# Homo sapiens CDK5, Cyclin-dependent kinase 5 [Q00535] (entries 1 to 258 of 776)

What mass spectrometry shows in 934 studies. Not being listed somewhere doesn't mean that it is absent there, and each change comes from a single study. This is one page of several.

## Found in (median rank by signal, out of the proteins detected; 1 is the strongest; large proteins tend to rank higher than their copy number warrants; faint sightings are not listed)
  2-cell embryo: no. 95 of 6100 (1 study)
  germinal vesicle oocytes: no. 100 of 6000 (1 study)
  blastocyst: no. 160 of 5800 (1 study)
  oocytes: no. 140 of 1900 (1 study)
  myotubes: no. 360 of 4800 (1 study)
  Purkinje cells: no. 440 of 3400 (1 study)
  entorhinal cortex: no. 530 of 4800 (1 study)
  premotor cortex: no. 510 of 3700 (1 study)
  substantia nigra: no. 620 of 4800 (3 studies, 420 to 1000)
  sensorimotor cortex: no. 530 of 3200 (1 study)
  CA1 region of hippocampus: no. 680 of 5300 (1 study)
  middle temporal gyrus: no. 540 of 3200 (1 study)
  perirhinal cortex: no. 670 of 4900 (1 study)
  temporal cortex: no. 710 of 4800 (2 studies, 580 to 830)
  dentate gyrus: no. 750 of 4900 (1 study)
  neurons: no. 850 of 5800 (1 study)
  hippocampus: no. 730 of 4100 (4 studies, 710 to 810)
  monocyte-derived macrophages: no. 870 of 5700 (6 studies, 480 to 4600)
  neutrophils: no. 690 of 3200 (3 studies, 600 to 1800)
  cerebral cortex: no. 910 of 5500 (5 studies, 430 to 1700)
  skeletal muscle fibers: no. 540 of 1800 (3 studies, 330 to 600)
  prefrontal cortex: no. 920 of 5000 (2 studies, 610 to 1200)
  cultured breast cell line: no. 1100 of 6900 (1 study)
  SH-SY5Y cells: no. 1100 of 7100 (15 studies, middle half 1000 to 1200)
  double-positive cells: no. 1000 of 5800 (1 study)
  microglia: no. 1100 of 7200 (1 study)
  white matter: no. 720 of 2600 (5 studies, 480 to 1600)
  ileum: no. 860 of 3500 (1 study)
  temporal lobe: no. 890 of 3800 (1 study)
  medulloblastoma tumor: no. 1300 of 8300 (1 study)
  NLF cells: no. 880 of 3600 (1 study)
  293T cells (Homo sapiens with Severe acute respiratory syndrome coronavirus 2): no. 1300 of 7600 (1 study)
  HMy2.C1R cells: no. 1300 of 7700 (1 study)
  carotid atherosclerotic plaque: no. 990 of 4400 (1 study)
  differentiated SH-SY5Y cells: no. 540 of 1300 (1 study)
  parietal cortex: no. 920 of 3700 (1 study)
  293T cells: no. 1300 of 7600 (1 study)
  telencephalic organoids: no. 1200 of 5900 (1 study)
  COR-L24 cells: no. 1500 of 8500 (1 study)
  decidua: no. 700 of 1900 (1 study)
  NCI-H660 cells: no. 1600 of 9500 (1 study)
  occipital cortex: no. 1000 of 3800 (1 study)
  SK-N-SH cells (Homo sapiens with Severe acute respiratory syndrome coronavirus 2): no. 1100 of 4600 (1 study)
  iPSC-derived macrophages: no. 1100 of 4500 (4 studies, 780 to 1800)
  brainstem: no. 1100 of 4000 (1 study)
  HEK293 Flp-In cells: no. 1600 of 8400 (1 study)
  Jurkat cells: no. 1300 of 5900 (18 studies, middle half 1100 to 1600)
  amygdala: no. 720 of 1700 (1 study)
  H460 cells: no. 1400 of 6500 (1 study)
  MAST109 cells: no. 1600 of 8700 (1 study)
  JeKo-1 cells: no. 1300 of 5500 (1 study)
  SK-MEL-147 cells: no. 1600 of 8000 (1 study)
  prostate cancer cells: no. 1700 of 9600 (1 study)
  induced neurons: no. 1400 of 5900 (5 studies, 1000 to 2000)
  epidermis: no. 780 of 1900 (1 study)
  MDA-MB-231-LM2 cells: no. 1400 of 5600 (1 study)
  frontal cortex: no. 1100 of 3700 (5 studies, 770 to 2100)
  iPSC-derived neuronal cells: no. 1600 of 7600 (1 study)
  LS180 cells: no. 1900 of 11000 (1 study)
  iPSC-derived midbrain dopaminergic neurons: no. 1500 of 6800 (2 studies, 1200 to 1900)
  platelets: no. 1100 of 3300 (4 studies, 670 to 2000)
  OVCAR-8 cells: no. 1500 of 6000 (3 studies, 970 to 2500)
  brain: no. 1300 of 4700 (5 studies, 1100 to 1400)
  iPSC-derived dopaminergic neurons: no. 1800 of 8800 (1 study)
  DAOY cells: no. 1500 of 5900 (2 studies, 1200 to 1700)
  SK-BR-3 cells: no. 1500 of 5600 (1 study)
  iPSC-derived microglia: no. 1600 of 6700 (2 studies, 1300 to 1800)
  NCI-H292 cells: no. 1500 of 6000 (1 study)
  KCNR cells: no. 1800 of 8700 (1 study)
  MDA-MB-415 cells: no. 1200 of 4000 (1 study)
  TT cells: no. 1800 of 8100 (1 study)
  SK-N-BE(2) cells: no. 1600 of 6600 (2 studies, 830 to 2400)
  MNT-1 cells: no. 1500 of 5800 (2 studies, 860 to 2200)
  Flp-In 293 cells: no. 1700 of 7700 (1 study)
  cervical squamous cell carcinoma cells: no. 1600 of 6300 (1 study)
  PC-3 cells: no. 1600 of 6400 (9 studies, middle half 1200 to 2200)
  trigeminal ganglion: no. 960 of 2300 (1 study)
  TEX cells: no. 1700 of 6800 (1 study)
  BT-474 cells: no. 1600 of 5800 (4 studies, 880 to 2200)
  SK-N-SH cells (Homo sapiens with Japanese encephalitis virus): no. 1100 of 3200 (1 study)
  SK-N-SH cells (Homo sapiens with West Nile virus): no. 1200 of 3200 (1 study)
  iPSC-derived neurons: no. 1700 of 6800 (6 studies, 780 to 3100)
  MFM223 and MDA-MB-231 cells: no. 1700 of 6900 (1 study)
  cardiac microtissue: no. 1200 of 3300 (1 study)
  HAP1 cells: no. 1700 of 7100 (11 studies, middle half 1700 to 2200)
  H441 cells: no. 1800 of 7700 (2 studies, 1700 to 2000)
  THP-1 macrophages (Homo sapiens with Vaccinia virus): no. 1800 of 7200 (1 study)
  lymphoma cell lines: no. 2000 of 9100 (1 study)
  K562 cells: no. 1600 of 6000 (22 studies, middle half 1500 to 2400)
  HPAC cells: no. 1700 of 6100 (1 study)
  osteosarcoma cells: no. 1800 of 7100 (1 study)
  cortical organoids: no. 1500 of 4900 (4 studies, 1300 to 1700)
  Hs 578T cells: no. 1600 of 5500 (1 study)
  NB1 cells: no. 2000 of 8300 (2 studies, 1700 to 2300)
  Mast97 cells: no. 2000 of 8700 (1 study)
  ABC-1 cells: no. 1200 of 3300 (1 study)
  SK-MEL-2 cells: no. 1800 of 6600 (1 study)
  GAMG cells: no. 1800 of 7000 (2 studies, 1800 to 1900)
  MDA-MB-468 cells: no. 1700 of 5600 (5 studies, 1500 to 2100)
  MD55A3 cells: no. 1900 of 7700 (1 study)
  colorectal cancer organoids: no. 1800 of 6300 (2 studies, 1600 to 1900)
  SaOS-2 cells: no. 1600 of 5400 (2 studies, 1500 to 1800)
  U-87 MG cells: no. 1600 of 5200 (4 studies, 680 to 1700)
  LNCaP cells: no. 1800 of 6100 (6 studies, 1000 to 2700)
  EA.hy926 cells: no. 2000 of 7900 (2 studies, 1900 to 2100)
  diffuse intrinsic pontine glioma cells: no. 1300 of 3300 (1 study)
  NALM-6 cells: no. 2000 of 8100 (1 study)
  cerebral organoids: no. 1800 of 6100 (7 studies, 910 to 2700)
  MCF7 and T47D cells: no. 2000 of 7400 (1 study)
  LN-229 cells: no. 1200 of 2900 (1 study)
  Flp-In T-REx 293 cells: no. 2100 of 8300 (1 study)
  SUP-T1 cells: no. 1200 of 2700 (2 studies, 1100 to 1300)
  SK-N-SH cells: no. 1300 of 3300 (1 study)
  motor cortex: no. 1300 of 3000 (1 study)
  MOLT-4 cells: no. 1700 of 5600 (2 studies, 1700 to 1800)
  GSC456 glioblastoma stem cells: no. 2000 of 7000 (1 study)
  retina: no. 1500 of 4100 (2 studies, 1300 to 1600)
  WM239A cells: no. 2000 of 7200 (1 study)
  T47D cells: no. 1800 of 5600 (5 studies, 890 to 3400)
  SW1463 cells: no. 2200 of 8600 (1 study)
  HEK293T cells: no. 1800 of 5600 (40 studies, middle half 1400 to 2600)
  Ishikawa cells: no. 1700 of 5400 (2 studies, 1500 to 2000)
  high-grade glioma: no. 1600 of 4600 (1 study)
  1321N1 cells: no. 2500 of 11000 (1 study)
  A2780 cells: no. 2000 of 7300 (3 studies, 1900 to 2900)
  meninges: no. 1200 of 2400 (1 study)
  SK-MEL-28 cells: no. 2000 of 7000 (2 studies, 1800 to 2200)
  iPSC-derived retinal pigment epithelium: no. 2100 of 7600 (1 study)
  pluripotent stem cell-derived neurons: no. 1500 of 4100 (1 study)
  OVSAHO cells: no. 1700 of 5000 (1 study)
  MKL-1 cells (Homo sapiens with Merkel cell polyomavirus): no. 1500 of 3900 (1 study)
  ovarian clear cell carcinoma cells: no. 1900 of 6100 (1 study)
  patient-derived tumoroids: no. 2000 of 6600 (1 study)
  pancreatic cancer cells: no. 2100 of 7000 (2 studies, 1900 to 2300)
  22Rv1 cells: no. 1800 of 5200 (7 studies, 1100 to 3000)
  HCCLM3 cells: no. 1900 of 5800 (1 study)
  anterior lens capsule: no. 1800 of 5500 (1 study)
  Panc 10.05 cells: no. 1800 of 5500 (1 study)
  QBI-293 cells: no. 2100 of 7000 (1 study)
  A-498 cells: no. 1800 of 5300 (2 studies, 1700 to 1900)
  LOUCY cells: no. 1500 of 3600 (1 study)
  medulloblastoma: no. 2200 of 7700 (2 studies, 1300 to 3100)
  fibroblasts (Homo sapiens with human cytomegalovirus): no. 2000 of 6600 (1 study)
  LGG275 astrocytoma cells: no. 1800 of 5300 (1 study)
  SNU-C5 cells (Homo sapiens with Escherichia coli): no. 2400 of 9100 (1 study)
  OCI-AML3 cells: no. 1700 of 4500 (2 studies, 730 to 2600)
  craniopharyngioma: no. 1500 of 3600 (1 study)
  Huh7 cells (Homo sapiens with Severe acute respiratory syndrome coronavirus 2): no. 2200 of 7600 (1 study)
  SK-N-BE(2)-C cells: no. 1700 of 4700 (1 study)
  A375R cells: no. 1900 of 5600 (1 study)
  HUVEC-CS cells: no. 1900 of 5900 (1 study)
  giant cell tumor of bone cells: no. 2100 of 7000 (1 study)
  dorsolateral prefrontal cortex: no. 1300 of 2800 (1 study)
  NCI-H1975 cells: no. 1900 of 5500 (2 studies, 1600 to 2200)
  PC-3 and PC-3M cells: no. 1300 of 2600 (1 study)
  KARPAS-45 cells: no. 1500 of 3400 (1 study)
  glioblastoma cells: no. 2000 of 6400 (5 studies, 1500 to 2200)
  glioblastoma stem cells: no. 1500 of 3400 (1 study)
  A375 cells: no. 2000 of 6000 (13 studies, middle half 1700 to 2300)
  RKO cells: no. 2000 of 5900 (7 studies, 1600 to 4800)
  metastatic tumor: no. 1200 of 2100 (1 study)
  iPSC-derived cortical neurons: no. 1900 of 5500 (2 studies, 920 to 2900)
  PEER cells: no. 1500 of 3400 (1 study)
  Ramos cells: no. 1700 of 4500 (5 studies, 1300 to 2800)
  AsPC-1 cells: no. 1600 of 4000 (3 studies, 1500 to 2800)
  glioma stem cells: no. 2200 of 7000 (3 studies, 1200 to 2300)
  mesenchymal stem cells: no. 2200 of 6900 (2 studies, 1200 to 3100)
  neural progenitor cells: no. 2200 of 7300 (3 studies, 1600 to 3000)
  U1 cells (Homo sapiens with Human immunodeficiency virus 1): no. 2100 of 6400 (1 study)
  LX-2 cells: no. 2200 of 7300 (2 studies, 1400 to 3000)
  cerebellum: no. 1600 of 3700 (5 studies, 1200 to 2100)
  HPB-ALL cells: no. 1500 of 3200 (1 study)
  BT-20 cells: no. 2000 of 6000 (2 studies, 1300 to 2800)
  NCI-H23 cells: no. 2000 of 6100 (2 studies, 2000 to 2100)
  teratoma: no. 1500 of 3400 (1 study)
  iPSC-derived neural cells: no. 2400 of 8300 (1 study)
  HFFF2 cells (Homo sapiens with Human betaherpesvirus 5): no. 2200 of 6800 (1 study)
  pericytes: no. 2100 of 6500 (1 study)
  OV81.2 cells: no. 2300 of 7200 (1 study)
  olfactory bulb: no. 1500 of 3000 (2 studies, 870 to 2100)
  HepaRG cells: no. 1300 of 2200 (2 studies, 1000 to 1500)
  HT-29 cells: no. 2400 of 8300 (4 studies, 1800 to 3200)
  sperm: no. 1900 of 5000 (5 studies, 1300 to 2300)
  MM.1S cells: no. 2000 of 5600 (8 studies, middle half 1800 to 2300)
  WaGa cells (Homo sapiens with Merkel cell polyomavirus): no. 1700 of 4200 (1 study)
  neuroblastoma cells: no. 1700 of 3800 (1 study)
  SNU-C5 cells: no. 2400 of 8000 (1 study)
  CCRF-CEM cells: no. 1600 of 3600 (1 study)
  cultured cancer cells: no. 2500 of 8300 (1 study)
  cortical plate: no. 1400 of 2600 (1 study)
  HFFF-TERT fibroblasts: no. 2300 of 6900 (2 studies, 2200 to 2400)
  MEL202 R625G-DEG cells: no. 2500 of 7900 (1 study)
  ME-1 cells: no. 2100 of 5800 (1 study)
  leukemic stem/progenitor cells: no. 2500 of 7800 (1 study)
  U251 cells: no. 2000 of 5400 (3 studies, 1300 to 2100)
  H1299 cells: no. 2400 of 7300 (3 studies, 900 to 3000)
  cytotrophoblast progenitor cells: no. 1500 of 2900 (1 study)
  NBL-S cells: no. 1700 of 3900 (1 study)
  HD-MB03 cells: no. 1800 of 4300 (2 studies, 1700 to 2000)
  EBC-1 cells: no. 2300 of 7100 (1 study)
  osteoblasts: no. 2300 of 7100 (1 study)
  AMO-1 cells: no. 2000 of 5300 (1 study)
  THP-1 macrophages: no. 2000 of 4900 (7 studies, 840 to 3100)
  ALL-SIL cells: no. 1600 of 3300 (1 study)
  U937 cells: no. 2100 of 5800 (5 studies, 1300 to 3500)
  Merkel cell carcinoma xenograft tumor (Homo sapiens with Mus musculus): no. 2900 of 11000 (1 study)
  differentiated neural progenitor cells: no. 2200 of 5900 (1 study)
  NCI-H838 cells: no. 1600 of 3100 (1 study)
  MV4-11 cells: no. 2300 of 6300 (6 studies, 1800 to 2900)
  T-ALL cells: no. 2400 of 7500 (1 study)
  placenta barrier model: no. 2400 of 7000 (1 study)
  monocyte-derived dendritic cells: no. 1300 of 2100 (1 study)
  RERF-LC-KJ cells: no. 1600 of 3300 (1 study)
  A549-hACE2 cells: no. 2400 of 6700 (1 study)
  A549-hACE2 cells (Homo sapiens with Severe acute respiratory syndrome coronavirus 2): no. 2400 of 6700 (1 study)
  Expi293F cells: no. 1700 of 3400 (1 study)
  HT-1080 cells: no. 2300 of 6600 (4 studies, 1800 to 3300)
  glioblastoma tumor: no. 1600 of 3100 (1 study)
  SNU-387 cells: no. 2300 of 6300 (2 studies, 1900 to 2800)
  T24 cells: no. 1900 of 4400 (4 studies, 560 to 3900)
  cultured adipocytes: no. 2300 of 6000 (1 study)
  Huh1 cells: no. 2200 of 5900 (2 studies, 1800 to 2700)
  endothelial colony forming cells: no. 2700 of 8300 (1 study)
  lentoid bodies: no. 2700 of 8700 (1 study)
  peripheral blood leukocytes: no. 1900 of 4100 (1 study)
  PeTa cells: no. 1800 of 3700 (1 study)
  umbilical cord blood: no. 1400 of 2200 (1 study)
  LNCaP-abl cells: no. 1300 of 1900 (1 study)
  OE19 cells: no. 1700 of 3200 (1 study)
  kidney: no. 2000 of 4600 (2 studies, 1400 to 2600)
  HFFF-TERT fibroblasts (Homo sapiens with Vaccinia virus): no. 2500 of 6900 (2 studies, 2300 to 2600)
  synovial membrane: no. 2500 of 7000 (1 study)
  A549 cells (Homo sapiens with Influenza A virus): no. 2500 of 7100 (4 studies, 2200 to 3900)
  skin-derived mast cells: no. 1900 of 4100 (1 study)
  appendix: no. 1300 of 2000 (1 study)
  Huh7 cells (Homo sapiens with SARS coronavirus): no. 2400 of 6500 (1 study)
  Huh7 xenograft tumor (Homo sapiens with Mus musculus): no. 2000 of 4400 (1 study)
  BE(2)-C cells: no. 2200 of 5400 (2 studies, 1500 to 3000)
  kidney tubular epithelial cells: no. 2900 of 9200 (1 study)
  SW48 cells: no. 1800 of 3400 (1 study)
  mobilized peripheral blood CD34+ cells: no. 2800 of 8300 (1 study)
  pericytes (Homo sapiens with Severe acute respiratory syndrome coronavirus 2): no. 2400 of 6500 (1 study)
  MO3.13 cells: no. 1700 of 3200 (1 study)
  macrophages: no. 1800 of 3600 (2 studies, 1800 to 1900)
  HSB-2 cells: no. 1800 of 3300 (1 study)
  HK-2 cells (Homo sapiens with Severe acute respiratory syndrome coronavirus 2): no. 2000 of 4300 (1 study)
  PNT1A cells: no. 2200 of 5300 (1 study)
  MOLT-16 cells: no. 1800 of 3400 (1 study)
  NCI-H2030 cells: no. 2300 of 5600 (2 studies)
  pericytes (Homo sapiens with Human immunodeficiency virus 1 with Severe acute respiratory syndrome coronavirus 2): no. 2500 of 6500 (1 study)
  HEK293 cells: no. 2400 of 6100 (43 studies, middle half 1800 to 3000)
  Hs 766T cells: no. 1600 of 2700 (1 study)
  HEK293A cells: no. 2000 of 4400 (1 study)
  KM12C cells: no. 2500 of 6800 (1 study)
  prostate cancer organoids: no. 2600 of 7100 (1 study)
  Huh7 cells: no. 2700 of 7500 (8 studies, middle half 2400 to 2900)
  LNCaP AI cells: no. 2500 of 6700 (1 study)
  HMC3 cells: no. 2800 of 8100 (2 studies, 2000 to 3600)